Gossypium hirsutum LOC107920144, RNA helicase [A0A1U8KWM3]

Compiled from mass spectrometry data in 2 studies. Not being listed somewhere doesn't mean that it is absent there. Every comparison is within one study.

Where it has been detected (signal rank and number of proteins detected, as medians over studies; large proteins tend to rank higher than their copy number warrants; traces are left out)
- pollen [no. 250 of 810 (1 study)]
- pollen, uninucleate microspore stage [no. 770 of 4400 (1 study)]
- anther [no. 750 of 3100 (1 study)]
- pollen, tetrad stage [no. 1000 of 4400 (1 study)]
- pollen, binucleate microspore stage [no. 1100 of 4500 (1 study)]
- leaf [no. 1000 of 3000 (1 study)]
- mature pollen [no. 1400 of 4400 (1 study)]